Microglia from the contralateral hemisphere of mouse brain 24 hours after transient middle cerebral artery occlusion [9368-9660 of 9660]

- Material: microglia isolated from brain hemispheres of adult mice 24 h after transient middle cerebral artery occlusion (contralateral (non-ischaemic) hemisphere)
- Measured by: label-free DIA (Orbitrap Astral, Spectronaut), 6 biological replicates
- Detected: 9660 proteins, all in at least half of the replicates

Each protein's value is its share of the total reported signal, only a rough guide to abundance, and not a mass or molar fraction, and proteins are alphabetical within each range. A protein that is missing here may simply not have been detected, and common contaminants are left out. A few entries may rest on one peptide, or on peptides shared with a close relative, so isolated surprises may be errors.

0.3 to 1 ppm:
{"Gene": "Acan", "Protein": "Aggrecan core protein"}
{"Gene": "Acta1", "Protein": "Actin, alpha skeletal muscle"}
{"Gene": "Actg2", "Protein": "Actin, gamma-enteric smooth muscle"}
{"Gene": "Adam8", "Protein": "Disintegrin and metalloproteinase domain-containing protein 8"}
{"Gene": "Adcy3", "Protein": "Adenylate cyclase type 3"}
{"Gene": "Adgrg3", "Protein": "Adhesion G protein-coupled receptor G3"}
{"Gene": "Ahsg", "Protein": "Alpha-2-HS-glycoprotein"}
{"Gene": "Akr1d1", "Protein": "Aldo-keto reductase family 1 member D1"}
{"Gene": "Alg10b", "Protein": "Dol-P-Glc:Glc(2)Man(9)GlcNAc(2)-PP-Dol alpha-1,2-glucosyltransferase"}
{"Gene": "Aloxe3", "Protein": "Hydroperoxide isomerase ALOXE3"}
{"Gene": "Ankrd52", "Protein": "Serine/threonine-protein phosphatase 6 regulatory ankyrin repeat subunit C"}
{"Gene": "Arhgef10", "Protein": "Rho guanine nucleotide exchange factor 10"}
{"Gene": "Arhgef16", "Protein": "Rho guanine nucleotide exchange factor 16"}
{"Gene": "Arid5b", "Protein": "AT-rich interactive domain-containing protein 5B"}
{"Gene": "Asb3", "Protein": "Ankyrin repeat and SOCS box protein 3"}
{"Gene": "Asic1", "Protein": "Acid-sensing ion channel 1"}
{"Gene": "Aspn", "Protein": "Asporin"}
{"Gene": "Atg2a", "Protein": "Autophagy-related protein 2 homolog A"}
{"Gene": "Atxn7", "Protein": "Ataxin-7"}
{"Gene": "B1ARW8", "Protein": "Uncharacterized protein C1orf122 homolog"}
{"Gene": "Bdp1", "Protein": "Transcription factor TFIIIB component B'' homolog"}
{"Gene": "Bicd1", "Protein": "Protein bicaudal D homolog 1"}
{"Gene": "C1rl", "Protein": "Complement C1r subcomponent-like protein"}
{"Gene": "Capn11", "Protein": "Calpain-11"}
{"Gene": "Card10", "Protein": "Caspase recruitment domain-containing protein 10"}
{"Gene": "Carmil2", "Protein": "Capping protein, Arp2/3 and myosin-I linker protein 2"}
{"Gene": "Ccdc181", "Protein": "Coiled-coil domain-containing protein 181"}
{"Gene": "Ccdc71", "Protein": "Coiled-coil domain-containing protein 71"}
{"Gene": "Ccl12", "Protein": "C-C motif chemokine 12"}
{"Gene": "Ccndbp1", "Protein": "Cyclin-D1-binding protein 1"}
{"Gene": "Cd276", "Protein": "CD276 antigen"}
{"Gene": "Cd80", "Protein": "T-lymphocyte activation antigen CD80"}
{"Gene": "Cdca7", "Protein": "Cell division cycle-associated protein 7"}
{"Gene": "Cdin1", "Protein": "CDAN1-interacting nuclease 1"}
{"Gene": "Cdk20", "Protein": "Cyclin-dependent kinase 20"}
{"Gene": "Cdk5rap1", "Protein": "Mitochondrial tRNA methylthiotransferase CDK5RAP1"}
{"Gene": "Cfap45", "Protein": "Cilia- and flagella-associated protein 45"}
{"Gene": "Chad", "Protein": "Chondroadherin"}
{"Gene": "Chrm3", "Protein": "Muscarinic acetylcholine receptor M3"}
{"Gene": "Cinp", "Protein": "Cyclin-dependent kinase 2-interacting protein"}
{"Gene": "Clcn2", "Protein": "Chloride channel protein 2"}
{"Gene": "Clip3", "Protein": "CAP-Gly domain-containing linker protein 3"}
{"Gene": "Cmtm8", "Protein": "CKLF-like MARVEL transmembrane domain-containing protein 8"}
{"Gene": "Cox10", "Protein": "Protoheme IX farnesyltransferase, mitochondrial"}
{"Gene": "Cramp1", "Protein": "Protein cramped-like"}
{"Gene": "Crls1", "Protein": "Cardiolipin synthase (CMP-forming)"}
{"Gene": "Crybg3", "Protein": "Beta/gamma crystallin domain-containing protein 3"}
{"Gene": "Csnk1g1", "Protein": "Casein kinase I isoform gamma-1"}
{"Gene": "Ctdspl", "Protein": "CTD small phosphatase-like protein"}
{"Gene": "Ctnnd2", "Protein": "Catenin delta-2"}
{"Gene": "Cuedc1", "Protein": "CUE domain-containing protein 1"}
{"Gene": "Dalrd3", "Protein": "DALR anticodon-binding domain-containing protein 3"}
{"Gene": "Dapk1", "Protein": "Death-associated protein kinase 1"}
{"Gene": "Dcdc2", "Protein": "Doublecortin domain-containing protein 2"}
{"Gene": "Ddx4", "Protein": "ATP-dependent RNA helicase DDX4"}
{"Gene": "Degs2", "Protein": "Sphingolipid delta(4)-desaturase/C4-monooxygenase DES2"}
{"Gene": "Depdc1b", "Protein": "DEP domain-containing protein 1B"}
{"Gene": "Dgki", "Protein": "Diacylglycerol kinase iota"}
{"Gene": "Dnai1", "Protein": "Dynein axonemal intermediate chain 1"}
{"Gene": "Dnajb3", "Protein": "DnaJ homolog subfamily B member 3"}
{"Gene": "Dnajc18", "Protein": "DnaJ homolog subfamily C member 18"}
{"Gene": "Dnajc21", "Protein": "DnaJ homolog subfamily C member 21"}
{"Gene": "Dner", "Protein": "Delta and Notch-like epidermal growth factor-related receptor"}
{"Gene": "Dstyk", "Protein": "Dual serine/threonine and tyrosine protein kinase"}
{"Gene": "Dtx4", "Protein": "E3 ubiquitin-protein ligase DTX4"}
{"Gene": "Efcab10", "Protein": "EF-hand calcium-binding domain-containing protein 10"}
{"Gene": "Efcab2", "Protein": "Dynein regulatory complex protein 8"}
{"Gene": "Elapor1", "Protein": "Endosome/lysosome-associated apoptosis and autophagy regulator 1"}
{"Gene": "Emilin3", "Protein": "EMILIN-3"}
{"Gene": "Epcam", "Protein": "Epithelial cell adhesion molecule"}
{"Gene": "Ephb3", "Protein": "Ephrin type-B receptor 3"}
{"Gene": "Eya4", "Protein": "Protein phosphatase EYA4"}
{"Gene": "Fam135b", "Protein": "Protein FAM135B"}
{"Gene": "Fam13c", "Protein": "Protein FAM13C"}
{"Gene": "Fbxl6", "Protein": "F-box/LRR-repeat protein 6"}
{"Gene": "Fbxw5", "Protein": "F-box/WD repeat-containing protein 5"}
{"Gene": "Fhip1b", "Protein": "FHF complex subunit HOOK-interacting protein 1B"}
{"Gene": "Flvcr1", "Protein": "Choline/ethanolamine transporter FLVCR1"}
{"Gene": "Flywch1", "Protein": "FLYWCH-type zinc finger-containing protein 1"}
{"Gene": "Foxo1", "Protein": "Forkhead box protein O1"}
{"Gene": "Fpgt", "Protein": "Fucose-1-phosphate guanylyltransferase"}
{"Gene": "Fzd7", "Protein": "Frizzled-7"}
{"Gene": "Gbgt1", "Protein": "Globoside alpha-1,3-N-acetylgalactosaminyltransferase 1"}
{"Gene": "Gjc2", "Protein": "Gap junction gamma-2 protein"}
{"Gene": "Glcci1", "Protein": "Glucocorticoid-induced transcript 1 protein"}
{"Gene": "Glyctk", "Protein": "Glycerate kinase"}
{"Gene": "Gpat3", "Protein": "Glycerol-3-phosphate acyltransferase 3"}
{"Gene": "Gypc", "Protein": "Glycophorin-C"}
{"Gene": "Ice2", "Protein": "Little elongation complex subunit 2"}
{"Gene": "Iglon5", "Protein": "IgLON family member 5"}
{"Gene": "Il1rapl1", "Protein": "Interleukin-1 receptor accessory protein-like 1"}
{"Gene": "Immp1l", "Protein": "Mitochondrial inner membrane protease subunit 1"}
{"Gene": "Itgb7", "Protein": "Integrin beta-7"}
{"Gene": "Jakmip1", "Protein": "Janus kinase and microtubule-interacting protein 1"}
{"Gene": "Jrkl", "Protein": "Jerky protein homolog-like"}
{"Gene": "Kdm4c", "Protein": "Lysine-specific demethylase 4C"}
{"Gene": "Kdm7a", "Protein": "Lysine-specific demethylase 7A"}
{"Gene": "Kiaa0319", "Protein": "Dyslexia-associated protein KIAA0319 homolog"}
{"Gene": "Kiaa0753", "Protein": "Protein moonraker"}
{"Gene": "Kifc3", "Protein": "Kinesin-like protein KIFC3"}
{"Gene": "Kiz", "Protein": "Centrosomal protein kizuna"}
{"Gene": "Klhdc10", "Protein": "Kelch domain-containing protein 10"}
{"Gene": "Klhdc4", "Protein": "Kelch domain-containing protein 4"}
{"Gene": "Kmt5a", "Protein": "N-lysine methyltransferase KMT5A"}
{"Gene": "Kmt5b", "Protein": "Histone-lysine N-methyltransferase KMT5B"}
{"Gene": "Lingo1", "Protein": "Leucine-rich repeat and immunoglobulin-like domain-containing nogo receptor-interacting protein 1"}
{"Gene": "Lrp10", "Protein": "Low-density lipoprotein receptor-related protein 10"}
{"Gene": "Lrrc75a", "Protein": "Leucine-rich repeat-containing protein 75A"}
{"Gene": "Lrrc8b", "Protein": "Volume-regulated anion channel subunit LRRC8B"}
{"Gene": "Ly6g", "Protein": "Lymphocyte antigen 6G"}
{"Gene": "Macrod2", "Protein": "ADP-ribose glycohydrolase MACROD2"}
{"Gene": "Mamld1", "Protein": "Mastermind-like domain-containing protein 1"}
{"Gene": "Marveld2", "Protein": "MARVEL domain-containing protein 2"}
{"Gene": "Matn3", "Protein": "Matrilin-3"}
{"Gene": "Matn4", "Protein": "Matrilin-4"}
{"Gene": "Mfsd12", "Protein": "Major facilitator superfamily domain-containing protein 12"}
{"Gene": "Micall2", "Protein": "MICAL-like protein 2"}
{"Gene": "Mmp2", "Protein": "72 kDa type IV collagenase"}
{"Gene": "Mpped2", "Protein": "Metallophosphoesterase MPPED2"}
{"Gene": "Msh3", "Protein": "DNA mismatch repair protein Msh3"}
{"Gene": "Mterf3", "Protein": "Transcription termination factor 3, mitochondrial"}
{"Gene": "Mus81", "Protein": "Structure-specific endonuclease subunit MUS81"}
{"Gene": "Mxi1", "Protein": "Max-interacting protein 1"}
{"Gene": "Myo19", "Protein": "Unconventional myosin-XIX"}
{"Gene": "Naa60", "Protein": "N-alpha-acetyltransferase 60"}
{"Gene": "Napepld", "Protein": "N-acyl-phosphatidylethanolamine-hydrolyzing phospholipase D"}
{"Gene": "Narf", "Protein": "Nuclear prelamin A recognition factor"}
{"Gene": "Neu2", "Protein": "Sialidase-2"}
{"Gene": "Nlgn3", "Protein": "Neuroligin-3"}
{"Gene": "Nlrc4", "Protein": "NLR family CARD domain-containing protein 4"}
{"Gene": "Nmrk1", "Protein": "Nicotinamide riboside kinase 1"}
{"Gene": "Nol10", "Protein": "Nucleolar protein 10"}
{"Gene": "Nol12", "Protein": "Nucleolar protein 12"}
{"Gene": "Nphp4", "Protein": "Nephrocystin-4"}
{"Gene": "Nsun7", "Protein": "Putative methyltransferase NSUN7"}
{"Gene": "Olfm4", "Protein": "Olfactomedin-4"}
{"Gene": "Omp", "Protein": "Olfactory marker protein"}
{"Gene": "Pank3", "Protein": "Pantothenate kinase 3"}
{"Gene": "Paqr3", "Protein": "Progestin and adipoQ receptor family member 3"}
{"Gene": "Pbk", "Protein": "Lymphokine-activated killer T-cell-originated protein kinase"}
{"Gene": "Pde10a", "Protein": "cAMP and cAMP-inhibited cGMP 3',5'-cyclic phosphodiesterase 10A"}
{"Gene": "Pgap2", "Protein": "Acyltransferase PGAP2"}
{"Gene": "Pinx1", "Protein": "PIN2/TERF1-interacting telomerase inhibitor 1"}
{"Gene": "Pip5k1b", "Protein": "Phosphatidylinositol 4-phosphate 5-kinase type-1 beta"}
{"Gene": "Plekhh3", "Protein": "Pleckstrin homology domain-containing family H member 3"}
{"Gene": "Plekhm1", "Protein": "Pleckstrin homology domain-containing family M member 1"}
{"Gene": "Plpp2", "Protein": "Phospholipid phosphatase 2"}
{"Gene": "Polg", "Protein": "DNA polymerase subunit gamma-1"}
{"Gene": "Ppip5k1", "Protein": "Inositol hexakisphosphate and diphosphoinositol-pentakisphosphate kinase 1"}
{"Gene": "Ppp1r3g", "Protein": "Protein phosphatase 1 regulatory subunit 3G"}
{"Gene": "Prelid3a", "Protein": "PRELI domain containing protein 3A"}
{"Gene": "Prkab2", "Protein": "5'-AMP-activated protein kinase subunit beta-2"}
{"Gene": "Prkn", "Protein": "E3 ubiquitin-protein ligase parkin"}
{"Gene": "Ptrh1", "Protein": "Probable peptidyl-tRNA hydrolase"}
{"Gene": "Q99KU6", "Protein": "Bombesin receptor-activated protein C6orf89 homolog"}
{"Gene": "Q9CR55", "Protein": "UPF0547 protein C16orf87 homolog"}
{"Gene": "Qpct", "Protein": "Glutaminyl-peptide cyclotransferase"}
{"Gene": "Rab11fip2", "Protein": "Rab11 family-interacting protein 2"}
{"Gene": "Rab30", "Protein": "Ras-related protein Rab-30"}
{"Gene": "Rab39b", "Protein": "Ras-related protein Rab-39B"}
{"Gene": "Ralgps1", "Protein": "Ras-specific guanine nucleotide-releasing factor RalGPS1"}
{"Gene": "Rasgrp4", "Protein": "RAS guanyl-releasing protein 4"}
{"Gene": "Rbmx2", "Protein": "RNA-binding motif protein, X-linked 2"}
{"Gene": "Rbp4", "Protein": "Retinol-binding protein 4"}
{"Gene": "Rest", "Protein": "RE1-silencing transcription factor"}
{"Gene": "Rgl1", "Protein": "Ral guanine nucleotide dissociation stimulator-like 1"}
{"Gene": "Rhag", "Protein": "Ammonium transporter Rh type A"}
{"Gene": "Ripor2", "Protein": "Rho family-interacting cell polarization regulator 2"}
{"Gene": "Rnd3", "Protein": "Rho-related GTP-binding protein RhoE"}
{"Gene": "Rtl1", "Protein": "Retrotransposon-like protein 1"}
{"Gene": "Rundc3a", "Protein": "RUN domain-containing protein 3A"}
{"Gene": "Rusc1", "Protein": "AP-4 complex accessory subunit RUSC1"}
{"Gene": "Sarm1", "Protein": "NAD(+) hydrolase SARM1"}
{"Gene": "Saxo4", "Protein": "Stabilizer of axonemal microtubules 4"}
{"Gene": "Scgb2b20", "Protein": "Secretoglobin family 2B member 20"}
{"Gene": "Senp5", "Protein": "Sentrin-specific protease 5"}
{"Gene": "Sft2d1", "Protein": "Vesicle transport protein SFT2A"}
{"Gene": "Sgsm3", "Protein": "Small G protein signaling modulator 3"}
{"Gene": "Sh2b3", "Protein": "SH2B adapter protein 3"}
{"Gene": "Shisa4", "Protein": "Protein shisa-4"}
{"Gene": "Shroom1", "Protein": "Protein Shroom1"}
{"Gene": "Siglec5", "Protein": "Sialic acid-binding Ig-like lectin 5"}
{"Gene": "Slc26a6", "Protein": "Solute carrier family 26 member 6"}
{"Gene": "Slc27a3", "Protein": "Long-chain fatty acid transport protein 3"}
{"Gene": "Slc29a2", "Protein": "Equilibrative nucleoside transporter 2"}
{"Gene": "Slc29a4", "Protein": "Equilibrative nucleoside transporter 4"}
{"Gene": "Slc35c2", "Protein": "Solute carrier family 35 member C2"}
{"Gene": "Slc47a1", "Protein": "Multidrug and toxin extrusion protein 1"}
{"Gene": "Smim19", "Protein": "Small integral membrane protein 19"}
{"Gene": "Snx32", "Protein": "Sorting nexin-32"}
{"Gene": "Sox18", "Protein": "Transcription factor SOX-18"}
{"Gene": "Spata2", "Protein": "Spermatogenesis-associated protein 2"}
{"Gene": "Sppl3", "Protein": "Signal peptide peptidase-like 3"}
{"Gene": "St3gal1", "Protein": "CMP-N-acetylneuraminate-beta-galactosamide-alpha-2,3-sialyltransferase 1"}
{"Gene": "St7l", "Protein": "Suppressor of tumorigenicity 7 protein-like"}
{"Gene": "Sult1b1", "Protein": "Sulfotransferase 1B1"}
{"Gene": "Susd6", "Protein": "Sushi domain-containing protein 6"}
{"Gene": "Tenm4", "Protein": "Teneurin-4"}
{"Gene": "Tesk1", "Protein": "Dual specificity testis-specific protein kinase 1"}
{"Gene": "Tm7sf2", "Protein": "Delta(14)-sterol reductase TM7SF2"}
{"Gene": "Tmco4", "Protein": "Transmembrane and coiled-coil domain-containing protein 4"}
{"Gene": "Tmem128", "Protein": "Transmembrane protein 128"}
{"Gene": "Tmem176a", "Protein": "Transmembrane protein 176A"}
{"Gene": "Tmem35b", "Protein": "Transmembrane protein 35B"}
{"Gene": "Tnfrsf23", "Protein": "Tumor necrosis factor receptor superfamily member 23"}
{"Gene": "Tpsb2", "Protein": "Tryptase beta-2"}
{"Gene": "Trak1", "Protein": "Trafficking kinesin-binding protein 1"}
{"Gene": "Trmt44", "Protein": "Probable tRNA (uracil-O(2)-)-methyltransferase"}
{"Gene": "Trpa1", "Protein": "Transient receptor potential cation channel subfamily A member 1"}
{"Gene": "Trpt1", "Protein": "tRNA 2'-phosphotransferase 1"}
{"Gene": "Ttc28", "Protein": "Tetratricopeptide repeat protein 28"}
{"Gene": "Tuba8", "Protein": "Tubulin alpha-8 chain"}
{"Gene": "Ubxn10", "Protein": "UBX domain-containing protein 10"}
{"Gene": "Ubxn2a", "Protein": "UBX domain-containing protein 2A"}
{"Gene": "Upk1b", "Protein": "Uroplakin-1b"}
{"Gene": "Usp42", "Protein": "Ubiquitin carboxyl-terminal hydrolase 42"}
{"Gene": "Vangl1", "Protein": "Vang-like protein 1"}
{"Gene": "Vezt", "Protein": "Vezatin"}
{"Gene": "Wdfy1", "Protein": "WD repeat and FYVE domain-containing protein 1"}
{"Gene": "Wfdc1", "Protein": "WAP four-disulfide core domain protein 1"}
{"Gene": "Zbtb3", "Protein": "Zinc finger and BTB domain-containing protein 3"}
{"Gene": "Zbtb43", "Protein": "Zinc finger and BTB domain-containing protein 43"}
{"Gene": "Zfat", "Protein": "Zinc finger protein ZFAT"}
{"Gene": "Znf496", "Protein": "Zinc finger protein 496"}
{"Gene": "Zswim8", "Protein": "Zinc finger SWIM domain-containing protein 8"}

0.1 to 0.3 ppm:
{"Gene name": "Acvr1b", "Name": "Activin receptor type-1B"}
{"Gene name": "Alms1", "Name": "Centrosome-associated protein ALMS1"}
{"Gene name": "Armcx1", "Name": "Armadillo repeat-containing X-linked protein 1"}
{"Gene name": "Astn2", "Name": "Astrotactin-2"}
{"Gene name": "Atxn7l1", "Name": "Ataxin-7-like protein 1"}
{"Gene name": "B4galt5", "Name": "Beta-1,4-galactosyltransferase 5"}
{"Gene name": "Bcdin3d", "Name": "RNA 5'-monophosphate methyltransferase"}
{"Gene name": "Btbd1", "Name": "BTB/POZ domain-containing protein 1"}
{"Gene name": "Ccdc66", "Name": "Coiled-coil domain-containing protein 66"}
{"Gene name": "Cdc42ep2", "Name": "Cdc42 effector protein 2"}
{"Gene name": "Clca4a", "Name": "Calcium-activated chloride channel regulator 4A"}
{"Gene name": "Crem", "Name": "cAMP-responsive element modulator"}
{"Gene name": "Dixdc1", "Name": "Dixin"}
{"Gene name": "Eif5a2", "Name": "Eukaryotic translation initiation factor 5A-2"}
{"Gene name": "Ext1", "Name": "Exostosin-1"}
{"Gene name": "Faap100", "Name": "Fanconi anemia core complex-associated protein 100"}
{"Gene name": "Galnt17", "Name": "Polypeptide N-acetylgalactosaminyltransferase 17"}
{"Gene name": "Gpn3", "Name": "GPN-loop GTPase 3"}
{"Gene name": "Hivep2", "Name": "Transcription factor HIVEP2"}
{"Gene name": "Klhl20", "Name": "Kelch-like protein 20"}
{"Gene name": "Lancl3", "Name": "LanC-like protein 3"}
{"Gene name": "Lipg", "Name": "Endothelial lipase"}
{"Gene name": "Lrrc36", "Name": "Leucine-rich repeat-containing protein 36"}
{"Gene name": "Lrrk2", "Name": "Leucine-rich repeat serine/threonine-protein kinase 2"}
{"Gene name": "Map3k6", "Name": "Mitogen-activated protein kinase kinase kinase 6"}
{"Gene name": "Myl7", "Name": "Myosin regulatory light chain 2, atrial isoform"}
{"Gene name": "Ncapd2", "Name": "Condensin complex subunit 1"}
{"Gene name": "Ndfip2", "Name": "NEDD4 family-interacting protein 2"}
{"Gene name": "Nrn1", "Name": "Neuritin"}
{"Gene name": "Nudt17", "Name": "m7GpppN-mRNA hydrolase NUDT17"}
{"Gene name": "Opalin", "Name": "Opalin"}
{"Gene name": "Osbpl6", "Name": "Oxysterol-binding protein-related protein 6"}
{"Gene name": "P06330", "Name": "Ig heavy chain V region AC38 205.12"}
{"Gene name": "P3h4", "Name": "Endoplasmic reticulum protein SC65"}
{"Gene name": "Parp16", "Name": "Protein mono-ADP-ribosyltransferase PARP16"}
{"Gene name": "Pgap3", "Name": "GPI-specific phospholipase A2-like PGAP3"}
{"Gene name": "Phlpp2", "Name": "PH domain leucine-rich repeat-containing protein phosphatase 2"}
{"Gene name": "Pmf1", "Name": "Polyamine-modulated factor 1"}
{"Gene name": "Q8BZJ8", "Name": "Uncharacterized protein C8orf34 homolog"}
{"Gene name": "Rbl1", "Name": "Retinoblastoma-like protein 1"}
{"Gene name": "Rnf111", "Name": "E3 ubiquitin-protein ligase Arkadia"}
{"Gene name": "Rpap2", "Name": "Putative RNA polymerase II subunit B1 CTD phosphatase Rpap2"}
{"Gene name": "Sgcd", "Name": "Delta-sarcoglycan"}
{"Gene name": "Slfn9", "Name": "Schlafen family member 9"}
{"Gene name": "Spp1", "Name": "Osteopontin"}
{"Gene name": "Sprtn", "Name": "DNA-dependent metalloprotease SPRTN"}
{"Gene name": "St14", "Name": "Suppressor of tumorigenicity 14 protein homolog"}
{"Gene name": "Stk32c", "Name": "Serine/threonine-protein kinase 32C"}
{"Gene name": "Talpid3", "Name": "Protein TALPID3"}
{"Gene name": "Tasor2", "Name": "Protein TASOR 2"}
{"Gene name": "Trim9", "Name": "E3 ubiquitin-protein ligase TRIM9"}
{"Gene name": "Tsr3", "Name": "18S rRNA aminocarboxypropyltransferase"}
{"Gene name": "Ttc32", "Name": "Tetratricopeptide repeat protein 32"}
{"Gene name": "Tti1", "Name": "TELO2-interacting protein 1 homolog"}
{"Gene name": "Ube2w", "Name": "Ubiquitin-conjugating enzyme E2 W"}
{"Gene name": "Zbtb5", "Name": "Zinc finger and BTB domain-containing protein 5"}

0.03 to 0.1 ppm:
{"Symbol": "Arhgef28", "Description": "Rho guanine nucleotide exchange factor 28"}
{"Symbol": "Ccdc34", "Description": "Coiled-coil domain-containing protein 34"}
{"Symbol": "Cfb", "Description": "Complement factor B"}
{"Symbol": "Egr2", "Description": "E3 SUMO-protein ligase EGR2"}
{"Symbol": "Gabra3", "Description": "Gamma-aminobutyric acid receptor subunit alpha-3"}
{"Symbol": "Gng8", "Description": "Guanine nucleotide-binding protein G(I)/G(S)/G(O) subunit gamma-8"}
{"Symbol": "Itgb6", "Description": "Integrin beta-6"}
{"Symbol": "Pipox", "Description": "Peroxisomal sarcosine oxidase"}
{"Symbol": "Ptn", "Description": "Pleiotrophin"}
{"Symbol": "Thap7", "Description": "THAP domain-containing protein 7"}
{"Symbol": "Ttll6", "Description": "Tubulin polyglutamylase TTLL6"}

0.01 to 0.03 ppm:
{"Gene name": "Mterf1b/Mterf1a", "Protein name": "Transcription termination factor 1b, mitochondrial"}